NVIE_020560, Putative molybdopterin biosynthesis protein MoeB in Nitrososphaera viennensis [A0A060HS36]

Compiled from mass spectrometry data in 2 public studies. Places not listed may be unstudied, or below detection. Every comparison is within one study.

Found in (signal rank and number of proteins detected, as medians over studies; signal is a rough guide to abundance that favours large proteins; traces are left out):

- cultured cells [#270 of 1100 (2 studies, 220 to 330)]

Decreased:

- 0.1 mM vs 2 mM inorganic carbon, with catalase — Nitrososphaera viennensis strain EN76 cultures — 1.7-fold (n=9)
- 0 mM vs 0.25 mM inorganic carbon, with pyruvate — Nitrososphaera viennensis strain EN76 cultures — 1.5-fold (n=5)